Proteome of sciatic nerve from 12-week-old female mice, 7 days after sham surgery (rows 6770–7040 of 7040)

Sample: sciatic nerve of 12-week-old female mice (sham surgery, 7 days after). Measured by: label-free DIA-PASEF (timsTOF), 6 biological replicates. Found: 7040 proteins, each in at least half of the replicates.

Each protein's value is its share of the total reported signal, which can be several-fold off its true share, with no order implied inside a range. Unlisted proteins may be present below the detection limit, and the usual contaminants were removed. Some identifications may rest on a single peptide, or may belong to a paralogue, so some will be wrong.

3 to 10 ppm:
C->U-editing enzyme APOBEC-2 (Apobec2); Cyclin-K (Ccnk); CCAAT/enhancer-binding protein zeta (Cebpz); ELMO domain-containing protein 1 (Elmod1); Protein EVI2A (Evi2a); Protein FAM3A (Fam3a); Fructose-1,6-bisphosphatase isozyme 2 (Fbp2); Interleukin-36 gamma (Il36g); Integrator complex subunit 12 (Ints12); BTB/POZ domain-containing protein KCTD2 (Kctd2); Kinetochore-associated protein 1 (Kntc1); Leucine-zipper-like transcriptional regulator 1 (Lztr1); DBH-like monooxygenase protein 1 (Moxd1); Large ribosomal subunit protein bL32m (Mrpl32); Small ribosomal subunit protein uS12m (Mrps12); Metallothionein-3 (Mt3); Myosin-binding protein H (Mybph); Ubiquitin thioesterase OTUB2 (Otub2); Protocadherin-19 (Pcdh19); Peroxisome biogenesis factor 10 (Pex10); Tissue-type plasminogen activator (Plat).
POU domain, class 2, transcription factor 1 (Pou2f1); Ribosomal oxygenase 1 (Riox1); Arginine/serine-rich coiled-coil protein 2 (Rsrc2); Retinoic acid receptor RXR-beta (Rxrb); Semaphorin-4A (Sema4a); Excitatory amino acid transporter 1 (Slc1a3); Small acidic protein (Smap); Sphingosine kinase 1 (Sphk1); Spindle and centriole-associated protein 1 (Spice1).

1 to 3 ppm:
Adenylate cyclase type 7 (Adcy7); AF4/FMR2 family member 4 (Aff4); Apoptosis-inducing factor 3 (Aifm3); Ankyrin repeat domain-containing protein 13B (Ankrd13b/Ankrd13d); AP-5 complex subunit beta-1 (Ap5b1); Neutral ceramidase (Asah2); Cyclic AMP-dependent transcription factor ATF-2 (Atf2/Atf7); Cysteine protease ATG4C (Atg4c); Beta-secretase 2 (Bace2); BBSome complex member BBS4 (Bbs4); BCL2/adenovirus E1B 19 kDa protein-interacting protein 2 (Bnip2); BCL2/adenovirus E1B 19 kDa protein-interacting protein 3 (Bnip3); Ribosome biogenesis protein BRX1 homolog (Brix1); Adipolin (C1qtnf12); E3 ubiquitin-protein ligase CBL-B (Cblb); Coiled-coil domain-containing protein 97 (Ccdc97); Cyclin-dependent kinase 13 (Cdk13); Centrosome-associated protein CEP250 (Cep250); Cyclic GMP-AMP synthase (Cgas).
Chromodomain-helicase-DNA-binding protein 5 (Chd5); Inhibitor of nuclear factor kappa-B kinase subunit alpha (Chuk); Protein capicua homolog (Cic); Claudin-22 (Cldn22); C-type lectin domain family 7 member A (Clec7a); CXADR-like membrane protein (Clmp); Cytochrome P450 4V2 (Cyp4v2); Diacylglycerol lipase-alpha (Dagla); DDB1- and CUL4-associated factor 1 (Dcaf1); DCN1-like protein 3 (Dcun1d3); Probable ATP-dependent RNA helicase DDX28 (Ddx28); DENN domain-containing protein 1B (Dennd1b); GATOR1 complex protein DEPDC5 (Depdc5); Deoxyhypusine synthase (Dhps); Putative pre-mRNA-splicing factor ATP-dependent RNA helicase DHX32 (Dhx32); Probable ATP-dependent RNA helicase DHX40 (Dhx40); 2-(3-amino-3-carboxypropyl)histidine synthase subunit 1 (Dph1); Cytoplasmic dynein 2 light intermediate chain 1 (Dync2li1); Dual specificity tyrosine-phosphorylation-regulated kinase 1A (Dyrk1a/Dyrk1b).
E2F-associated phosphoprotein (Eapp); Nondiscriminating glutamyl-tRNA synthetase EARS2, mitochondrial (Ears2); Extracellular matrix protein 2 (Ecm2); Eukaryotic translation initiation factor 2-alpha kinase 3 (Eif2ak3); Eukaryotic translation initiation factor 4E type 3 (Eif4e3); ETS-related transcription factor Elf-2 (Elf2); BRCA2-interacting transcriptional repressor EMSY (Emsy); Ephrin type-A receptor 3 (Epha3/Epha4/Epha5); General transcription and DNA repair factor IIH helicase/translocase subunit XPB (Ercc3); Exostosin-like 3 (Extl3); Protein phosphatase EYA3 (Eya3); Friend leukemia integration 1 transcription factor (Fli1); Frizzled-7 (Fzd7); GA-binding protein subunit beta-2 (Gabpb2); Glutamyl-tRNA(Gln) amidotransferase subunit C, mitochondrial (Gatc); Glucocorticoid-induced transcript 1 protein (Glcci1); N-acetylglucosamine-1-phosphotransferase subunit gamma (Gnptg); G patch domain-containing protein 11 (Gpatch11); G patch domain-containing protein 8 (Gpatch8).
Protein Aster-A (Gramd1a); GTP-binding protein 10 (Gtpbp10); 5-taurinomethyluridine-[tRNA] synthase subunit GTPB3, mitochondrial (Gtpbp3); Glucoside xylosyltransferase 1 (Gxylt1); H-2 class I histocompatibility antigen, D-37 alpha chain (H2-T23); E3 ubiquitin-protein ligase HACE1 (Hace1); Histone deacetylase 7 (Hdac7); HEAT repeat-containing protein 6 (Heatr6); E3 ubiquitin-protein ligase HERC2 (Herc2); Hist2h2bb; Hematopoietic prostaglandin D synthase (Hpgds); BLOC-2 complex member HPS3 (Hps3); Hyccin 2 (Hycc2); ICOS ligand (Icoslg); Intraflagellar transport protein 172 homolog (Ift172); Insulin-like growth factor 1 receptor (Igf1r); Integrator complex subunit 14 (Ints14); Interferon regulatory factor 2 (Irf2); Interferon-stimulated gene 20 kDa protein (Isg20).
Integrin beta-1-binding protein 1 (Itgb1bp1); ATP-sensitive inward rectifier potassium channel 10 (Kcnj10); BTB/POZ domain-containing protein KCTD5 (Kctd5); BTB/POZ domain-containing protein KCTD8 (Kctd8); Lysine-specific histone demethylase 1B (Kdm1b); DNA/RNA-binding protein KIN17 (Kin); LIM domain-binding protein 2 (Ldb2); Galectin-12 (Lgals12); Leucine-rich repeat LGI family member 4 (Lgi4); Protein lin-9 homolog (Lin9); Lipoyl amidotransferase LIPT1, mitochondrial (Lipt1); Leucine-rich repeat and WD repeat-containing protein 1 (LRWD1); Latent-transforming growth factor beta-binding protein 2 (Ltbp2); Melanoma-associated antigen H1 (Mageh1); MAM domain-containing protein 2 (Mamdc2); Mitogen-activated protein kinase kinase kinase 15 (Map3k15/Map3k5); Mitogen-activated protein kinase kinase kinase 3 (Map3k3); Microtubule-associated serine/threonine-protein kinase 3 (Mast3); Multiple epidermal growth factor-like domains protein 8 (Megf8).
Matrix metalloproteinase-23 (Mmp23); Stromelysin-1 (Mmp3); MOB kinase activator 3A (Mob3a); Vacuolar fusion protein MON1 homolog B (Mon1b); Large ribosomal subunit protein mL53 (Mrpl53); Metallothionein-2 (Mt2); Peptide chain release factor 1-like, mitochondrial (Mtrf1l); Mitochondrial translation release factor in rescue (Mtrfr); Microsomal triglyceride transfer protein large subunit (Mttp); Mitotic-spindle organizing protein 2 (Mzt2); Nucleus accumbens-associated protein 2 (Nacc2); Nuclear receptor coactivator 2 (Ncoa2); NEDD4 family-interacting protein 2 (Ndfip2); NFATC2-interacting protein (Nfatc2ip); NF-kappa-B inhibitor beta (Nfkbib); Neuroguidin (Ngdn); NK-tumor recognition protein (Nktr); Normal mucosa of esophagus-specific gene 1 protein (Nmes1); Neurogenic locus notch homolog protein 1 (Notch1/Notch3).
RNA-binding protein Nova-1 (Nova1/Nova2); Nrxn1; Non-structural maintenance of chromosomes element 3 homolog (Nsmce3); Outer dense fiber protein 2 (Odf2); P2X purinoceptor 3 (P2rx3); ATPase PAAT (Paat); p21-activated protein kinase-interacting protein 1 (Pak1ip1); PAN2-PAN3 deadenylation complex catalytic subunit Pan2 (Pan2); Partitioning defective 3 homolog B (Pard3b); Pecanex-like protein 3 (Pcnx3); E3 ubiquitin-protein ligase pellino homolog 2 (Peli2); Peroxisomal targeting signal 2 receptor (Pex7); Phosphatase and actin regulator 1 (Phactr1/Phactr4); PHD and RING finger domain-containing protein 1 (Phrf1); GPI alpha-1,2-mannosyltransferase 3 (Pigb); GPI ethanolamine phosphate transferase 3, catalytic subunit (Pigo); Phosphatidylinositol 4,5-bisphosphate 3-kinase catalytic subunit gamma isoform (Pik3cg); E3 ubiquitin-protein ligase Praja-1 (Pja1); Plexin-A2 (Plxna2/Plxna4).
DNA-directed RNA polymerase III subunit RPC2 (Polr3b); DNA-directed RNA polymerase III subunit RPC3 (Polr3c); Protein O-mannosyl-transferase 2 (Pomt2); RelA-associated inhibitor (Ppp1r13l); Serine/threonine-protein phosphatase 4 regulatory subunit 3B (Ppp4r3b); Protein regulator of cytokinesis 1 (Prc1); Proteoglycan 3 (Prg3); DNA primase large subunit (Prim2); Protein arginine N-methyltransferase 7 (Prmt7); Proline-rich protein 14 (Prr14); Proline-rich protein 15 (Prr15); Protein PRRC2B (Prrc2b); Probable peptidyl-tRNA hydrolase (Ptrh1); Pyridine nucleotide-disulfide oxidoreductase domain-containing protein 2 (Pyroxd2); R3H and coiled-coil domain-containing protein 1 (R3hcc1); Rab-like protein 2A (Rabl2); Ral GTPase-activating protein subunit alpha-2 (Ralgapa2); Ran-binding protein 17 (Ranbp17/Xpo7); Calcipressin-3 (Rcan3).
GTP-binding protein REM 1 (Rem1); RNA exonuclease 4 (Rexo4); Ral guanine nucleotide dissociation stimulator-like 1 (Rgl1); Rho-related GTP-binding protein RhoQ (Rhoq); Telomere-associated protein RIF1 (Rif1); RILP-like protein 2 (Rilpl2); GTP-binding protein Rit1 (Rit1); Inactive tyrosine-protein kinase transmembrane receptor ROR1 (Ror1); Proto-oncogene tyrosine-protein kinase ROS (Ros1); Ribosomal RNA processing protein 1 homolog A (Rrp1); Lysine-specific demethylase 9 (Rsbn1); Runt-related transcription factor 2 (Runx2); Protein SCAI (Scai); Sodium channel modifier 1 (Scnm1); Succinate dehydrogenase assembly factor 2, mitochondrial (Sdhaf2); Semaphorin-4D (Sema4d); Semaphorin-6C (Sema6c); Selenide, water dikinase 2 (Sephs2); Sestrin-3 (Sesn3).
Serine/threonine-protein kinase Sgk3 (Sgk3); Protein shisa-3 homolog (Shisa3); Paired amphipathic helix protein Sin3b (Sin3b); Signal-induced proliferation-associated 1-like protein 3 (Sipa1l3); Slc22a18; Solute carrier family 23 member 2 (Slc23a2); Proton-coupled zinc antiporter SLC30A5 (Slc30a5); Solute carrier family 35 member F1 (Slc35f1); Sodium bicarbonate cotransporter 3 (Slc4a7); Slit homolog 1 protein (Slit1/Slit2); E3 ubiquitin-protein ligase SMURF2 (Smurf2); Histone-lysine N-methyltransferase SMYD3 (Smyd3); Transcription factor Sp3 (Sp3); Signal peptide peptidase-like 2B (Sppl2b); StAR-related lipid transfer protein 4 (Stard4); StAR-related lipid transfer protein 8 (Stard8); Serine/threonine-protein kinase 17B (Stk17b); Syntaxin-11 (Stx11); Transcription initiation factor TFIID subunit 6 (Taf6).
TAF6-like RNA polymerase II p300/CBP-associated factor-associated factor 65 kDa subunit 6L (Taf6l); Transcription initiation factor TFIID subunit 9 (Taf9); Transport and Golgi organization protein 6 homolog (Tango6); Transcription elongation factor A protein-like 5 (Tceal5); Tyrosyl-DNA phosphodiesterase 1 (Tdp1); Transcription elongation factor, mitochondrial (Tefm); Terminal nucleotidyltransferase 5A (Tent5a); Transmembrane protein 177 (Tmem177); Transmembrane protein 233 (Tmem233); Transmembrane protein 94 (Tmem94); TNFAIP3-interacting protein 2 (Tnip2); Protein-tyrosine sulfotransferase 2 (Tpst2); Tripartite motif-containing protein 67 (Trim67); Transient receptor potential cation channel subfamily M member 4 (Trpm4); Tetraspanin-4 (Tspan4); Tetraspanin-7 (Tspan7); Tau-tubulin kinase 2 (Ttbk2); Tetratricopeptide repeat protein 19, mitochondrial (Ttc19); Gamma-tubulin complex component 6 (Tubgcp6).
Terminal uridylyltransferase 4 (Tut4); Twisted gastrulation protein homolog 1 (Twsg1); S-adenosyl-L-methionine-dependent tRNA 4-demethylwyosine synthase TYW1 (Tyw1); Ubiquitin-conjugating enzyme E2 J2 (Ube2j2); E3 ubiquitin-protein ligase UHRF1 (Uhrf1); U3 small nucleolar RNA-associated protein 14 homolog A (Utp14a); U3 small nucleolar RNA-associated protein 25 homolog (Utp25); V-set and immunoglobulin domain-containing protein 10 (Vsig10); Actin-binding protein WASF3 (Wasf3); WD repeat-containing protein 19 (Wdr19); WD repeat-containing protein 3 (Wdr3); Integrator complex assembly factor WDR73 (Wdr73); WAS/WASL-interacting protein family member 3 (Wipf3); Splicing factor YJU2 (Yju2); Zinc finger MYM-type protein 3 (Zmym3); Zinc finger protein 276 (Znf276); Zinc finger protein 346 (Znf346); Zinc finger protein 592 (Znf592); Zinc finger protein 740 (Znf740).
Zinc finger protein 771 (Znf771).

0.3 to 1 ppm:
Arf-GAP with GTPase, ANK repeat and PH domain-containing protein 2 (Agap2); AP-4 complex subunit sigma-1 (Ap4s1); Capping protein, Arp2/3 and myosin-I linker protein 3 (Carmil3); Corepressor interacting with RBPJ 1 (Cir1); Protein FAM83H (Fam83h); Fucose mutarotase (Fuom); Nucleotidyltransferase MB21D2 (Mb21d2); Origin recognition complex subunit 3 (Orc3).
DNA-binding protein Rfx5 (Rfx5); SHC-transforming protein 3 (Shc3); Tetratricopeptide repeat protein 17 (Ttc17); Serine/threonine-protein kinase WNK2 (Wnk2).